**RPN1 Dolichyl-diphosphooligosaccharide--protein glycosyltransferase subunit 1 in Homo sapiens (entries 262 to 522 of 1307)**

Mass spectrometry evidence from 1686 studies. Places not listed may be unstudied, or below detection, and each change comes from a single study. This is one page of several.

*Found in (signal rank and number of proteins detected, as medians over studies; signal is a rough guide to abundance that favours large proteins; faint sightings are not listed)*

- A431 cells | rank 200 of 6200 (4 studies, 120 to 360)
- iPSC-derived endothelial cells | rank 200 of 6700 (1 study)
- bone marrow mesenchymal stromal cells | rank 170 of 4800 (2 studies, 160 to 180)
- SNU-423 cells | rank 200 of 6600 (1 study)
- MDA-MB-468 cells | rank 190 of 5600 (5 studies, 120 to 240)
- PC-3 cells | rank 190 of 5800 (10 studies, middle half 150 to 390)
- gingival fibroblasts (Homo sapiens with Human alphaherpesvirus 1) | rank 180 of 5200 (1 study)
- ovarian clear cell carcinoma cells | rank 200 of 6100 (1 study)
- HK-2 cells (Homo sapiens with Severe acute respiratory syndrome coronavirus 2) | rank 170 of 4300 (1 study)
- KM12SM cells | rank 210 of 6700 (1 study)
- CHLA-266 cells | rank 130 of 2700 (1 study)
- NCI-H660 cells | rank 250 of 9500 (1 study)
- mesangial cells | rank 210 of 6800 (1 study)
- LGG275 astrocytoma cells | rank 190 of 5300 (1 study)
- olfactory neuroepithelial cells | rank 140 of 2900 (1 study)
- pancreatic duct-like organoids | rank 180 of 5200 (2 studies, 110 to 260)
- endothelial cells | rank 130 of 2700 (2 studies, 110 to 150)
- ARPE-19 cells | rank 210 of 6600 (2 studies, 130 to 290)
- alveolar type 2 epithelial cells | rank 130 of 2600 (1 study)
- mature monocyte-derived dendritic cells (Homo sapiens with human herpesvirus 2) | rank 160 of 3800 (1 study)
- prostate cancer organoids | rank 220 of 7100 (1 study)
- TEX cells | rank 210 of 6800 (1 study)
- nasal epithelium ALI culture (Homo sapiens with Severe acute respiratory syndrome coronavirus 2) | rank 170 of 4300 (1 study)
- myotubes | rank 130 of 2500 (3 studies, 130 to 420)
- monocyte-derived macrophages | rank 160 of 3900 (10 studies, middle half 100 to 190)
- THP-1 cells (Homo sapiens with Semliki Forest virus) | rank 180 of 4900 (1 study)
- cholangiocytes | rank 230 of 7500 (1 study)
- LNCaP cells | rank 190 of 5000 (8 studies, middle half 160 to 270)
- pelvis bone marrow | rank 200 of 5500 (1 study)
- cerebral organoids | rank 200 of 5700 (8 studies, middle half 110 to 330)
- coronary artery smooth muscle cells | rank 160 of 3600 (2 studies, 150 to 160)
- cardiac microtissue | rank 150 of 3300 (1 study)
- pluripotent stem cells | rank 200 of 5600 (1 study)
- nasal epithelium ALI culture | rank 170 of 4300 (1 study)
- A549 cells (Homo sapiens with Human adenovirus C serotype 5) | rank 200 of 5600 (1 study)
- medulloblastoma | rank 230 of 7700 (2 studies, 200 to 270)
- SNU-C5 cells (Homo sapiens with Escherichia coli) | rank 260 of 9100 (1 study)
- MDA-MB-415 cells | rank 170 of 4000 (1 study)
- macrophages | rank 160 of 3600 (2 studies, 130 to 190)
- bronchial epithelial cells (Homo sapiens with Severe acute respiratory syndrome-related coronavirus) | rank 200 of 5400 (1 study)
- SKOV3-IP1 cells | rank 220 of 6300 (1 study)
- honeycomb cyst airway | rank 160 of 3500 (1 study)
- SNU-387 cells | rank 220 of 6300 (2 studies, 210 to 220)
- CuFi-5 cells | rank 160 of 3700 (1 study)
- nasal mucosa | rank 130 of 2400 (2 studies, 120 to 150)
- MDA-MB-435 cells | rank 120 of 2000 (1 study)
- articular chondrocytes | rank 170 of 4000 (2 studies, 130 to 210)
- A549-hACE2 cells (Homo sapiens with Severe acute respiratory syndrome coronavirus 2) | rank 230 of 6700 (1 study)
- A549-hACE2 cells | rank 230 of 6700 (1 study)
- Ewing sarcoma cells | rank 240 of 7300 (1 study)
- limbal epithelial stem cells | rank 180 of 4100 (1 study)
- induced pluripotent stem cells | rank 230 of 7000 (20 studies, middle half 150 to 300)
- CD4+ T cells | rank 200 of 5200 (4 studies, 82 to 290)
- MCF7 cells | rank 180 of 4100 (38 studies, middle half 120 to 330)
- pancreatic tumor | rank 200 of 5100 (4 studies, 170 to 260)
- lymphoblastoid cells | rank 170 of 3600 (2 studies, 130 to 210)
- VL-17A cells | rank 220 of 6100 (1 study)
- JHOC-5 cells | rank 230 of 6900 (2 studies, 230 to 240)
- BLM cells | rank 250 of 7700 (1 study)
- NCI-H1975 cells | rank 210 of 5500 (2 studies, 200 to 220)
- HEK293T cells (Homo sapiens with Severe acute respiratory syndrome coronavirus 2) | rank 200 of 5200 (1 study)
- Huh7 cells (Homo sapiens with Dengue virus) | rank 120 of 1800 (1 study)
- VCaP cells | rank 220 of 6300 (2 studies, 220 to 230)
- A549 cells | rank 220 of 6200 (33 studies, middle half 180 to 340)
- leukemic stem/progenitor cells | rank 250 of 7800 (1 study)
- bone marrow mesenchymal stem cells | rank 180 of 4000 (3 studies, 81 to 320)
- MV4-11 cells | rank 230 of 6300 (6 studies, 110 to 310)
- pancreatic islets | rank 200 of 4700 (3 studies, 63 to 280)
- podocytes | rank 150 of 2700 (2 studies, 110 to 180)
- trophectoderm stem cells | rank 160 of 3000 (1 study)
- KURAMOCHI cells | rank 200 of 5100 (1 study)
- 22Rv1 cells | rank 200 of 5100 (9 studies, middle half 140 to 340)
- CD4+ CAR-T cells | rank 200 of 5100 (1 study)
- intervertebral disc (Homo sapiens with Mycobacterium tuberculosis) | rank 110 of 1400 (1 study)
- liver metastasis | rank 240 of 7000 (1 study)
- KM12L4a cells | rank 220 of 5600 (1 study)
- distal colon | rank 110 of 1600 (1 study)
- HAP1 cells | rank 240 of 7000 (12 studies, middle half 200 to 380)
- LPS141 cells | rank 240 of 6600 (1 study)
- adrenal medulla | rank 140 of 2400 (1 study)
- HUVEC | rank 230 of 6000 (7 studies, 66 to 320)
- SK-N-BE(2) cells (Homo sapiens with Human alphaherpesvirus 3) | rank 220 of 5600 (1 study)
- HEK293A cells | rank 190 of 4400 (1 study)
- BT-20 cells | rank 230 of 6000 (2 studies, 180 to 280)
- lung microvascular endothelial cells | rank 200 of 4600 (1 study)
- aortic endothelial cells | rank 230 of 6100 (2 studies, 140 to 320)
- KM12C cells | rank 240 of 6800 (1 study)
- myoblasts | rank 150 of 2700 (2 studies, 140 to 170)
- blood outgrowth endothelial cells | rank 270 of 8300 (1 study)
- Merkel cell carcinoma xenograft tumor (Homo sapiens with Mus musculus) | rank 310 of 11000 (1 study)
- SK-N-BE(2) cells | rank 240 of 6600 (2 studies, 190 to 290)
- SEM cells | rank 270 of 8100 (1 study)
- low-grade serous ovarian carcinoma cell lines | rank 220 of 5500 (1 study)
- T-ALL cells | rank 210 of 4800 (2 studies, 130 to 280)
- iPSC-derived cardiomyocytes | rank 200 of 4600 (8 studies, middle half 120 to 280)
- A1847 cells | rank 200 of 4400 (1 study)
- hepatocyte-like cells | rank 170 of 3300 (1 study)
- fibroblasts (Homo sapiens with Murine respirovirus) | rank 260 of 7300 (1 study)
- OCI cells | rank 160 of 2900 (1 study)
- bone marrow-derived mesenchymal stromal cells | rank 77 of 650 (1 study)
- OVSAHO cells | rank 210 of 5000 (1 study)
- DKFZ-BT40 cells | rank 230 of 5600 (1 study)
- pancreatic cancer cell lines | rank 180 of 3500 (1 study)
- aortic smooth muscle cells | rank 220 of 5300 (1 study)
- HaCaT cells (Homo sapiens with Human alphaherpesvirus 1) | rank 230 of 5800 (1 study)
- iPSC-derived neurons | rank 250 of 6800 (6 studies, 120 to 540)
- SK-MEL-147 cells | rank 270 of 8000 (1 study)
- adrenal gland | rank 240 of 6300 (3 studies, 240 to 250)
- bronchial epithelial cells (Homo sapiens with Severe acute respiratory syndrome coronavirus 2) | rank 230 of 5400 (1 study)
- medulloblastoma tumor | rank 280 of 8300 (1 study)
- hepatocyte spheroids | rank 180 of 3200 (3 studies, 140 to 310)
- T47D cells | rank 200 of 4300 (8 studies, middle half 180 to 210)
- retinal pigment epithelium | rank 260 of 7100 (1 study)
- liver | rank 210 of 4700 (21 studies, middle half 170 to 300)
- cortical plate | rank 160 of 2600 (1 study)
- cardiac fibroblasts | rank 180 of 3200 (2 studies, 97 to 260)
- iPS cells | rank 180 of 3400 (5 studies, 110 to 310)
- GSC456 glioblastoma stem cells | rank 260 of 7000 (1 study)
- A549 cells (Homo sapiens with Influenza A virus) | rank 260 of 7100 (4 studies, 180 to 400)
- T24 cells | rank 240 of 5700 (3 studies, 71 to 320)
- DAOY cells | rank 240 of 5900 (2 studies, 190 to 290)
- OE19 cells | rank 180 of 3200 (1 study)
- WPMY-1 cells | rank 180 of 3100 (1 study)
- RKO cells | rank 230 of 5200 (9 studies, middle half 150 to 310)
- UMRC-2 cells | rank 160 of 2400 (1 study)
- MRC-5 cells (Homo sapiens with Simian adenovirus Y25 with Severe acute respiratory syndrome coronavirus 2) | rank 240 of 5900 (1 study)
- proximal colon | rank 120 of 1600 (1 study)
- MNT-1 cells | rank 240 of 5800 (2 studies, 160 to 320)
- SNU-C5 cells | rank 280 of 8000 (1 study)
- HCT116 cells | rank 230 of 5100 (34 studies, middle half 180 to 300)
- skeletal muscle myotubes | rank 190 of 3400 (2 studies, 170 to 200)
- MOLM-13 cells | rank 220 of 4800 (4 studies, 97 to 310)
- skull | rank 210 of 4200 (2 studies, 150 to 260)
- LN-229 cells | rank 140 of 2000 (2 studies, 120 to 160)
- colon mucosa | rank 200 of 3700 (4 studies, 110 to 380)
- trophectoderm-like cells | rank 300 of 8600 (1 study)
- T-REx-293 cells | rank 270 of 7100 (2 studies, 230 to 310)
- 143B cells | rank 220 of 4500 (1 study)
- osteosarcoma cells | rank 270 of 7100 (1 study)
- skull bone marrow | rank 210 of 4300 (1 study)
- mature monocyte-derived dendritic cells | rank 200 of 3800 (1 study)
- MOLT-4 cells | rank 240 of 5600 (2 studies, 180 to 300)
- embryoid bodies | rank 280 of 7200 (1 study)
- liver endothelial cells | rank 300 of 8400 (1 study)
- monocyte-derived mature dendritic cells (Homo sapiens with Human alphaherpesvirus 2) | rank 200 of 3900 (1 study)
- NCI-H838 cells | rank 180 of 3100 (1 study)
- U2OS cells | rank 230 of 4800 (20 studies, middle half 130 to 270)
- small intestine epithelium | rank 97 of 890 (1 study)
- BT12 cells | rank 160 of 2400 (1 study)
- neural progenitor cells | rank 250 of 5700 (5 studies, 190 to 420)
- Huh7 cells (Homo sapiens with Poliovirus) | rank 140 of 1800 (1 study)
- bronchial epithelial cells | rank 200 of 3700 (3 studies, 140 to 280)
- Expi293F cells | rank 190 of 3400 (1 study)
- SW480 cells | rank 260 of 6500 (9 studies, middle half 230 to 270)
- differentiated neurons | rank 190 of 3200 (1 study)
- ACH-3P cells | rank 170 of 2600 (1 study)
- cardiac endothelial cells | rank 300 of 8400 (1 study)
- neuroepithelial stem cells | rank 190 of 3200 (1 study)
- AGS cells | rank 240 of 5300 (3 studies, 200 to 500)
- skin tumor | rank 270 of 6500 (1 study)
- colorectal adenoma | rank 240 of 5200 (2 studies, 170 to 310)
- mobilized peripheral blood CD34+ cells | rank 310 of 8300 (1 study)
- SK-N-SH cells (Homo sapiens with Japanese encephalitis virus) | rank 190 of 3200 (1 study)
- RCC4 cells | rank 270 of 6300 (1 study)
- pluripotent stem cell-derived neurons | rank 220 of 4100 (1 study)
- metastatic tumor | rank 160 of 2100 (1 study)
- brain endothelial cells | rank 320 of 8500 (1 study)
- giant cell tumor of bone cells | rank 290 of 7000 (1 study)
- LX-2 cells | rank 290 of 7300 (2 studies, 260 to 320)
- EGI-1 cells | rank 260 of 5800 (1 study)
- BJ-5ta cells | rank 280 of 6400 (1 study)
- A549 cells (Homo sapiens with Simian adenovirus Y25 with Severe acute respiratory syndrome coronavirus 2) | rank 280 of 6400 (1 study)
- naive pluripotent stem cells | rank 230 of 4300 (1 study)
- SK-N-SH cells | rank 200 of 3300 (1 study)
- foreskin fibroblasts | rank 190 of 3000 (3 studies, 130 to 320)
- hESC-derived organoids | rank 290 of 7200 (1 study)
- Huh1 cells | rank 270 of 5900 (2 studies, 170 to 360)
- Panc 10.05 cells | rank 260 of 5500 (1 study)
- EA.hy926 cells | rank 310 of 7900 (2 studies, 89 to 530)
- synovial fibroblasts | rank 160 of 2200 (3 studies, 120 to 760)
- 92-1 cells | rank 190 of 2900 (1 study)
- IGROV1 cells | rank 250 of 5200 (1 study)
- lung endothelial cells | rank 320 of 8500 (1 study)
- kidney endothelial cells | rank 320 of 8500 (1 study)
- ERα-CALUX cells | rank 240 of 4700 (1 study)
- OSU-CLL cells | rank 100 of 840 (1 study)
- HCC827 cells | rank 240 of 4500 (2 studies, 130 to 340)
- thyroid gland | rank 220 of 4000 (3 studies, 140 to 380)
- NT2 cells | rank 280 of 6100 (2 studies, 230 to 320)
- trophoblast stem cells | rank 260 of 5200 (2 studies, 240 to 270)
- NCM460 cells | rank 130 of 1300 (1 study)
- SK-N-SH cells (Homo sapiens with West Nile virus) | rank 200 of 3200 (1 study)
- induced neurons | rank 270 of 5900 (5 studies, 210 to 880)
- SCC13 cells | rank 240 of 4400 (1 study)
- SK-MEL-2 cells | rank 290 of 6600 (1 study)
- luminal progenitor cells | rank 270 of 5800 (1 study)
- NALM-6 cells | rank 320 of 8100 (1 study)
- C3A cells | rank 210 of 3400 (1 study)
- H4 neuroglioma cells | rank 210 of 3500 (1 study)
- AC16 cells | rank 290 of 6500 (2 studies, 220 to 360)
- A549-ACE2 cells | rank 270 of 5700 (3 studies, 220 to 440)
- KCNR cells | rank 340 of 8700 (1 study)
- OVCAR-3 cells | rank 310 of 7300 (3 studies, 34 to 310)
- sonicate fluid | rank 190 of 2700 (1 study)
- HFF-1 cells | rank 250 of 4700 (4 studies, 110 to 340)
- primary hepatocytes | rank 260 of 4900 (3 studies, 240 to 320)
- monocyte-derived mature dendritic cells | rank 230 of 3900 (1 study)
- AML cells | rank 280 of 5800 (4 studies, 180 to 500)
- T2 cells | rank 250 of 4700 (1 study)
- stem cell-derived cardiomyocyte aggregates | rank 230 of 4000 (1 study)
- Ewing sarcoma xenograft tumors (Homo sapiens with Mus musculus) | rank 280 of 5600 (1 study)
- AMO-1 cells | rank 230 of 3900 (2 studies, 220 to 240)
- HEL cells | rank 280 of 5500 (1 study)
- MD55A3 cells | rank 330 of 7700 (1 study)
- mitral valve | rank 200 of 3000 (1 study)
- RS4;11 cells | rank 290 of 5800 (1 study)
- MIA PaCa-2 cells | rank 270 of 5100 (13 studies, middle half 200 to 410)
- H1299 cells | rank 320 of 7300 (3 studies, 300 to 340)
- A549-ACE2 cells (Homo sapiens with Severe acute respiratory syndrome coronavirus 2) | rank 280 of 5700 (3 studies, 260 to 440)
- HCC1937 cells | rank 240 of 4100 (1 study)
- epithelium overlying fibroblastic foci | rank 190 of 2500 (1 study)
- DLD-1 cells | rank 240 of 3800 (9 studies, middle half 210 to 270)
- SK-N-SH cells (Homo sapiens with Severe acute respiratory syndrome coronavirus 2) | rank 260 of 4600 (1 study)
- SCC61 cells | rank 220 of 3300 (1 study)
- ascending colon | rank 180 of 2300 (1 study)
- SCC-25 cells | rank 220 of 3300 (1 study)
- testicular peritubular cells | rank 200 of 2600 (2 studies, 170 to 220)
- coronary artery endothelial cells | rank 240 of 3900 (4 studies, 130 to 750)
- SK-HEP-1 cells | rank 230 of 3600 (1 study)
- patient-derived glioblastoma cells | rank 250 of 4100 (1 study)
- bone marrow leukemic blasts | rank 180 of 2200 (1 study)
- ileum | rank 230 of 3500 (1 study)
- pancreatic ductal adenocarcinoma cells | rank 150 of 1400 (1 study)
- endothelial colony forming cells | rank 360 of 8300 (1 study)
- olfactory mucosa | rank 230 of 3300 (1 study)
- BT-549 cells | rank 330 of 7000 (3 studies, 98 to 350)
- muscle-tendon tissue | rank 220 of 3000 (1 study)
- monocyte-derived mature dendritic cells (Homo sapiens with Human alphaherpesvirus 1) | rank 250 of 3900 (1 study)
- skin-derived mast cells | rank 250 of 4100 (1 study)
- NCI-H1650 cells | rank 230 of 3300 (1 study)
- SW620 cells | rank 280 of 5000 (6 studies, 160 to 780)
- CD4+CCR6+ T cells | rank 280 of 5000 (1 study)
- cultured breast cell line | rank 330 of 6900 (1 study)
- embryonic stem cells | rank 340 of 7100 (6 studies, 120 to 650)
- PC-3 and PC-3M cells | rank 200 of 2600 (1 study)
- HCCLM3 cells | rank 310 of 5800 (1 study)
- adipocytes | rank 240 of 3700 (2 studies, 160 to 330)
- 2102Ep cells | rank 230 of 3200 (1 study)
- oocytes | rank 180 of 1900 (1 study)
- head and neck squamous cell carcinoma tumor | rank 390 of 9200 (1 study)
- oral squamous cell carcinoma | rank 270 of 4600 (1 study)
- colorectal tumor | rank 260 of 4000 (5 studies, 130 to 280)
- OCI-AML3 cells | rank 270 of 4300 (3 studies, 170 to 510)
- pancreatic ductal adenocarcinoma xenograft (Homo sapiens with Mus musculus) | rank 210 of 2800 (1 study)
- HT-1080 cells | rank 290 of 5000 (5 studies, 74 to 330)
- HUVEC-CS cells | rank 310 of 5900 (1 study)
- HEK293 cells | rank 300 of 5400 (53 studies, middle half 200 to 380)
- Panc-1 cells | rank 300 of 5600 (8 studies, middle half 200 to 400)
- umbilical vein endothelial cells | rank 260 of 4100 (6 studies, 100 to 380)
- HEK293T cells | rank 280 of 4700 (50 studies, middle half 210 to 420)
- monocyte-derived dendritic cells | rank 190 of 2100 (1 study)